**SSR1, Translocon-associated protein subunit alpha in Homo sapiens (entries 1 to 266 of 1065)**

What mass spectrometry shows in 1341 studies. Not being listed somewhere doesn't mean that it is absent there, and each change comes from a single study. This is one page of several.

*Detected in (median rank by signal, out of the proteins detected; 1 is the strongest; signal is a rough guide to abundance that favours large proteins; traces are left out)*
  exocrine pancreas: #88 of 5800 (2 studies, 41 to 130)
  IMR-90 cells: #180 of 7500 (1 study)
  bile duct: #140 of 4600 (1 study)
  vertebra: #160 of 5700 (1 study)
  cultured adipocytes: #210 of 6000 (1 study)
  hESC-derived organoids: #240 of 7200 (1 study)
  blood outgrowth endothelial cells: #270 of 8300 (1 study)
  skull: #200 of 4200 (2 studies, 170 to 230)
  OVSAHO cells: #220 of 5000 (1 study)
  liver endothelial cells: #300 of 8400 (1 study)
  JHOC-5 cells: #270 of 6900 (2 studies, 180 to 360)
  HCT-15 cells: #250 of 5900 (2 studies, 100 to 400)
  KURAMOCHI cells: #240 of 5100 (1 study)
  transplanted colon organoids: #230 of 4700 (1 study)
  stem cell-derived islets: #230 of 4700 (1 study)
  endothelial colony forming cells: #310 of 8300 (1 study)
  lung endothelial cells: #320 of 8500 (1 study)
  cardiac endothelial cells: #320 of 8400 (1 study)
  iPSC-derived endothelial cells: #290 of 6700 (1 study)
  stratum corneum: #210 of 3500 (1 study)
  IGROV1 cells: #260 of 5200 (1 study)
  brain endothelial cells: #330 of 8500 (1 study)
  kidney endothelial cells: #330 of 8500 (1 study)
  patient-derived tumoroids: #310 of 6600 (1 study)
  H441 cells: #340 of 7600 (3 studies, 320 to 430)
  decidua: #180 of 1900 (1 study)
  RPMI-8226 cells: #290 of 4900 (3 studies, 110 to 1400)
  CD8+ CAR-T cells: #340 of 6400 (1 study)
  ES-2 cells: #300 of 4800 (1 study)
  limbal epithelial stem cells: #280 of 4100 (1 study)
  jejunal enteroids: #360 of 6700 (1 study)
  colon goblet cells: #360 of 6800 (1 study)
  AMO-1 cells: #330 of 5300 (1 study)
  BeWo b30 cells: #300 of 4000 (1 study)
  CD4+ CAR-T cells: #340 of 5100 (1 study)
  pelvis: #360 of 5400 (1 study)
  TIG-3 cells: #420 of 6700 (1 study)
  hepatic stellate cells: #410 of 6400 (1 study)
  primary hepatocytes: #360 of 4900 (3 studies, 110 to 420)
  prostate cancer organoids: #450 of 7100 (1 study)
  intestinal organoid monolayers (Homo sapiens with microbial community): #420 of 6300 (1 study)
  aortic smooth muscle cells: #390 of 5300 (1 study)
  LP-1 cells: #480 of 8100 (1 study)
  OV231 cells: #460 of 7200 (1 study)
  cytotrophoblast progenitor cells: #300 of 2900 (1 study)
  proximal tubular epithelial cells: #440 of 6400 (1 study)
  Huh-7 Lunet cells: #290 of 2700 (1 study)
  articular chondrocytes: #350 of 4000 (2 studies, 200 to 500)
  SCC-25 cells: #320 of 3300 (1 study)
  CuFi-5 cells: #340 of 3700 (1 study)
  NCI-H2030 cells: #430 of 5600 (2 studies, 380 to 490)
  Huh7 cells: #490 of 6900 (13 studies, middle half 400 to 800)
  H1299 cells: #500 of 7300 (3 studies, 390 to 2700)
  placenta barrier model: #500 of 7000 (1 study)
  cancer-associated fibroblasts: #490 of 6700 (2 studies, 430 to 550)
  OPM-2 cells: #540 of 8100 (1 study)
  jejunal enterocytes: #480 of 6200 (1 study)
  HEL cells: #450 of 5500 (1 study)
  jejunal mucosa: #490 of 6400 (1 study)
  temporal artery: #400 of 4200 (1 study)
  cholangiocytes: #530 of 7500 (1 study)
  skull bone marrow: #410 of 4300 (1 study)
  KM12SM cells: #510 of 6700 (1 study)
  dermal fibroblasts: #460 of 5300 (8 studies, middle half 330 to 800)
  BE(2)-C cells: #540 of 7400 (1 study)
  lung adenocarcinoma cells: #470 of 5600 (3 studies, 300 to 2600)
  DAOY cells: #490 of 5900 (2 studies, 460 to 510)
  SW620 cells: #520 of 6800 (3 studies, 380 to 2500)
  Hs 578T cells: #500 of 5800 (1 study)
  HD-MB03 cells: #430 of 4300 (2 studies, 390 to 480)
  HGEK-16 gingival keratinocytes (Homo sapiens with Aggregatibacter actinomycetemcomitans): #380 of 3300 (1 study)
  SW1463 cells: #620 of 8600 (1 study)
  CaOV3 cells: #480 of 5000 (1 study)
  MDA-MB-415 cells: #430 of 4000 (1 study)
  KM12C cells: #560 of 6800 (1 study)
  AC16 cells: #550 of 6500 (2 studies, 410 to 700)
  DU145 cells: #550 of 6200 (2 studies, 470 to 630)
  HGEK-16 gingival keratinocytes (Homo sapiens with Aggregatibacter aphrophilus): #400 of 3300 (1 study)
  CD8+ T cell clones: #370 of 2800 (1 study)
  HepG2 cells: #540 of 5800 (21 studies, middle half 310 to 940)
  amniotic fluid cells: #360 of 2700 (1 study)
  cultured cancer cells: #640 of 8300 (1 study)
  LX-2 cells: #600 of 7300 (2 studies, 160 to 1000)
  bone marrow mesenchymal stromal cells: #490 of 4800 (2 studies, 280 to 710)
  colorectal adenoma: #520 of 5200 (2 studies, 460 to 570)
  HUVEC: #560 of 6000 (7 studies, 380 to 800)
  HGEK-16 gingival keratinocytes (Homo sapiens with Aggregatibacter aphrophilus with Aggregatibacter actinomycetemcomitans): #420 of 3300 (1 study)
  HSC-6 cells: #420 of 3200 (1 study)
  OMM2.3 cells: #420 of 3300 (1 study)
  iPSC-derived astrocytes: #610 of 6800 (4 studies, 240 to 970)
  liver metastasis: #620 of 7000 (1 study)
  PEO1 cells: #590 of 6300 (1 study)
  endometrial organoids: #240 of 1100 (1 study)
  monocyte-derived macrophages: #540 of 5000 (8 studies, middle half 380 to 820)
  microglia: #650 of 7200 (1 study)
  iPSC-derived midbrain progenitor cells: #620 of 6700 (1 study)
  LPS141 cells: #620 of 6600 (1 study)
  gingival epithelial cells: #260 of 1100 (1 study)
  WM239A cells: #660 of 7200 (1 study)
  HFF-1 cells: #530 of 4700 (4 studies, 340 to 740)
  HCC1937 cells: #500 of 4100 (1 study)
  bone marrow: #480 of 3800 (2 studies, 240 to 730)
  A431 cells: #620 of 6200 (4 studies, 420 to 1000)
  intrahepatic cholangiocarcinoma cell lines: #410 of 2700 (1 study)
  Merkel cell carcinoma xenograft tumor (Homo sapiens with Mus musculus): #820 of 11000 (1 study)
  KYSE-270 cells: #720 of 8300 (1 study)
  H460 cells: #550 of 4800 (2 studies, 400 to 700)
  TT cells: #730 of 8100 (1 study)
  iPSC-derived midbrain dopaminergic neurons: #670 of 6800 (2 studies, 580 to 750)
  fibroblasts: #620 of 5700 (6 studies, 170 to 3300)
  pluripotent stem cells: #610 of 5600 (1 study)
  induced hepatocytes: #640 of 5900 (1 study)
  metastatic pancreatic ductal adenocarcinoma tumor: #690 of 7000 (1 study)
  EBC-1 cells: #590 of 5000 (2 studies, 520 to 650)
  hepatocyte spheroids: #470 of 3200 (3 studies, 360 to 760)
  HGEK-16 gingival keratinocytes: #460 of 3100 (1 study)
  OMM2.5 cells: #480 of 3400 (1 study)
  SK-MEL-2 cells: #680 of 6600 (1 study)
  glioblastoma cells: #680 of 6400 (5 studies, 410 to 3400)
  BJ fibroblasts: #420 of 2500 (1 study)
  HT-29 cells: #780 of 8300 (4 studies, 720 to 1600)
  exocrine pancreas parenchyma: #420 of 2500 (1 study)
  Huh7 xenograft tumor (Homo sapiens with Mus musculus): #570 of 4400 (1 study)
  liver sinusoidal endothelial cells: #710 of 6800 (1 study)
  K562 cells: #680 of 6200 (20 studies, middle half 530 to 830)
  occipital artery: #560 of 4200 (1 study)
  SNU-387 cells: #690 of 6300 (2 studies, 430 to 940)
  iPSC-derived skeletal muscle cells: #300 of 1200 (1 study)
  skin fibroblasts: #550 of 4100 (9 studies, middle half 160 to 810)
  mature monocyte-derived dendritic cells (Homo sapiens with human herpesvirus 1): #530 of 3800 (1 study)
  RPE1 cells: #540 of 3800 (4 studies, 280 to 1300)
  synovial fibroblasts: #560 of 4100 (2 studies, 340 to 770)
  MCF10A cells: #590 of 4500 (10 studies, middle half 480 to 820)
  HFF-1 cells (Homo sapiens with Human betaherpesvirus 5): #630 of 5100 (1 study)
  esophagus: #600 of 4600 (4 studies, 380 to 2000)
  HMC3 cells: #800 of 8100 (2 studies, 240 to 1400)
  CD4+ T cells: #780 of 7700 (3 studies, 400 to 1200)
  EGI-1 cells: #680 of 5800 (1 study)
  leukemic stem/progenitor cells: #790 of 7800 (1 study)
  NCI-H929 cells: #820 of 8500 (1 study)
  NIH:OVCAR-3 cells: #630 of 4900 (1 study)
  cardiac microtissue: #520 of 3300 (1 study)
  pancreas: #460 of 2600 (7 studies, 72 to 850)
  AGS cells: #660 of 5300 (3 studies, 470 to 840)
  aortic endothelial cells: #710 of 6100 (2 studies, 290 to 1100)
  AML blasts: #690 of 5800 (2 studies, 320 to 1100)
  cardiac fibroblasts: #520 of 3200 (2 studies, 390 to 650)
  KM12 cells: #760 of 6700 (1 study)
  monocyte-derived mature dendritic cells (Homo sapiens with Human alphaherpesvirus 1): #580 of 3900 (1 study)
  monocyte-derived mature dendritic cells: #580 of 3900 (1 study)
  trophoblast stem cells: #680 of 5200 (2 studies, 320 to 1000)
  umbilical vein endothelial cells: #690 of 5400 (5 studies, 160 to 1200)
  PSN1 cells: #890 of 8900 (1 study)
  mammary xenograft tumor (Homo sapiens with Mus musculus): #850 of 8100 (1 study)
  iPSC-derived macrophages: #630 of 4500 (4 studies, 500 to 1100)
  MUTZ-3 cells: #610 of 4200 (1 study)
  AML cells: #730 of 5800 (4 studies, 300 to 1300)
  HL-60 cells: #700 of 5400 (5 studies, 500 to 1200)
  intracellular in epithelial cells (Pseudomonas aeruginosa with Homo sapiens): #630 of 4200 (1 study)
  mature monocyte-derived dendritic cells: #600 of 3800 (1 study)
  MEG-01 cells: #830 of 7300 (2 studies, 730 to 940)
  prostate cancer cells: #660 of 4500 (4 studies, 230 to 1300)
  THP-1 cells (Homo sapiens with Mycobacterium marinum): #540 of 3100 (1 study)
  gingival fibroblasts (Homo sapiens with Human alphaherpesvirus 1): #710 of 5200 (1 study)
  ARPE-19 cells: #810 of 6600 (2 studies, 450 to 1200)
  vertebra bone marrow: #730 of 5400 (1 study)
  JSQ-3 cells: #570 of 3300 (1 study)
  colon organoids: #730 of 5400 (2 studies, 290 to 1200)
  skin organoid epidermis: #840 of 7100 (1 study)
  pheochromocytoma cells: #600 of 3600 (1 study)
  Huh7 cells (Homo sapiens with Dengue virus): #430 of 1800 (1 study)
  DKFZ-BT66 cells: #760 of 5700 (1 study)
  buccal epithelial cells: #210 of 440 (1 study)
  1411H cells: #460 of 2100 (1 study)
  mobilized peripheral blood CD34+ cells: #920 of 8300 (1 study)
  HFF-1 cells (Homo sapiens with Monkeypox virus): #560 of 3000 (1 study)
  peripheral blood AML blasts: #760 of 5500 (1 study)
  HepaRG cells: #480 of 2200 (3 studies, 190 to 910)
  peripheral blood leukemia cells: #770 of 5600 (3 studies, 700 to 980)
  cardiac organoids: #740 of 5200 (2 studies, 570 to 910)
  maternal-fetal contact region: #360 of 1200 (1 study)
  monocyte-derived mature dendritic cells (Homo sapiens with Human alphaherpesvirus 2): #650 of 3900 (1 study)
  LGG275 astrocytoma cells: #760 of 5300 (1 study)
  rectal cancer: #660 of 4000 (1 study)
  BEAS-2B cells: #750 of 5100 (2 studies, 360 to 1100)
  oral squamous cell carcinoma: #710 of 4600 (1 study)
  HEK293 Flp-In cells: #970 of 8400 (1 study)
  iPSC-derived neurons: #870 of 6800 (6 studies, 580 to 2000)
  SGBS preadipocytes: #540 of 2600 (1 study)
  intestinal epithelial cell monolayers: #780 of 5500 (1 study)
  adipose-derived stem cells: #590 of 3100 (1 study)
  embryo: #370 of 1200 (1 study)
  triple-negative breast cancer cells: #510 of 2300 (1 study)
  SQ20B cells: #610 of 3200 (1 study)
  chorionic villus: #280 of 680 (1 study)
  MOLM-13 cells: #950 of 7600 (2 studies, 700 to 1200)
  pancreatic stellate cells: #710 of 4200 (1 study)
  MNT-1 cells: #830 of 5800 (2 studies, 420 to 1200)
  bone marrow stromal cells: #580 of 2800 (2 studies, 170 to 980)
  SaOS-2 cells: #910 of 7000 (1 study)
  Huh7 cells (Homo sapiens with Poliovirus): #460 of 1800 (1 study)
  granulosa cells: #700 of 4000 (4 studies, 340 to 1300)
  MKN45 cells: #540 of 2400 (1 study)
  RERF-LC-KJ cells: #630 of 3300 (1 study)
  MV4-11 cells: #880 of 6300 (6 studies, 490 to 1500)
  ERα-CALUX cells: #760 of 4700 (1 study)
  sputum: #560 of 2600 (1 study)
  Mono-Mac-6 cells: #870 of 6000 (1 study)
  coronary artery endothelial cells: #780 of 4700 (3 studies, 410 to 960)
  LS180 cells: #1200 of 11000 (1 study)
  mature scar: #430 of 1400 (1 study)
  trophectoderm stem cells: #620 of 3000 (1 study)
  HT-1080 cells: #810 of 5000 (5 studies, 520 to 2400)
  head and neck squamous cell carcinoma tumor: #1100 of 9200 (1 study)
  JJN-3 cells: #1100 of 8400 (1 study)
  blood: #670 of 3400 (1 study)
  NCI-H23 cells: #850 of 5400 (2 studies, 660 to 1000)
  ME-1 cells: #880 of 5800 (1 study)
  olfactory neuroepithelial cells: #630 of 2900 (1 study)
  SEM cells: #1000 of 8100 (1 study)
  N/TERT-1 keratinocytes: #960 of 6900 (1 study)
  SU.86.86 cells: #1000 of 7900 (1 study)
  RCC4 cells: #930 of 6300 (1 study)
  NCH82 cells: #600 of 2600 (1 study)
  Ishikawa cells: #860 of 5400 (2 studies, 390 to 1300)
  22Rv1 cells: #850 of 5200 (7 studies, 100 to 2900)
  HMy2.C1R cells: #1000 of 7700 (1 study)
  iPSC-derived cardiac cells: #980 of 6800 (1 study)
  liver: #810 of 4700 (21 studies, middle half 600 to 1200)
  meninges: #660 of 3100 (1 study)
  U-87 MG cells: #1000 of 7400 (3 studies, 410 to 1500)
  thoracic aorta: #980 of 6800 (1 study)
  HSMM-C3 cells: #770 of 4100 (1 study)
  medulloblastoma tumor: #1100 of 8300 (1 study)
  Huh7 cells (Homo sapiens with Zika virus): #510 of 1800 (1 study)
  neural progenitor cells: #920 of 5700 (5 studies, 420 to 1600)
  enteroids: #960 of 6300 (1 study)
  BT-20 cells: #940 of 6000 (2 studies, 430 to 1500)
  MM6 cells: #940 of 5900 (1 study)
  liver spheroids: #740 of 3700 (2 studies, 550 to 930)
  bronchoalveolar lavage fluid: #830 of 4600 (1 study)
  cartilage chondrocytes: #680 of 3100 (1 study)
  iPSC-derived podocytes: #720 of 3400 (1 study)
  amnion: #570 of 2100 (1 study)
  T cells: #760 of 3700 (7 studies, 210 to 1100)
  Calu-3 cells: #1100 of 7400 (2 studies, 420 to 1700)
  low-density neutrophils: #710 of 3200 (1 study)
  diffuse intrinsic pontine glioma cells: #640 of 2600 (1 study)
  HFE145 cells: #610 of 2400 (1 study)
  KGN cells: #800 of 4100 (3 studies, 580 to 1200)
  dentate gyrus: #870 of 4900 (1 study)
  SW1990 cells: #1000 of 7000 (1 study)
  EA.hy926 cells: #1100 of 7900 (2 studies, 390 to 1800)
  skin tumor: #1000 of 6500 (1 study)
  LUHMES cells: #860 of 4700 (2 studies, 780 to 950)
  kidney organoids: #780 of 3800 (2 studies, 530 to 1000)
  breast tumor: #760 of 3700 (8 studies, middle half 490 to 1000)
  PC-3 cells: #960 of 5800 (10 studies, middle half 490 to 1200)
  SK-MEL-147 cells: #1100 of 8000 (1 study)
  DKFZ-BT40 cells: #960 of 5600 (1 study)
  OCI-AML2 cells: #920 of 5200 (2 studies, 620 to 1200)
  tumor-associated macrophages: #870 of 4700 (2 studies, 840 to 900)
  trophectoderm-like cells: #1200 of 8600 (1 study)
  pancreatic islets: #880 of 4700 (3 studies, 310 to 980)
  HEK293 cells: #960 of 5500 (49 studies, middle half 630 to 1300)
  H1944 cells: #660 of 2700 (1 study)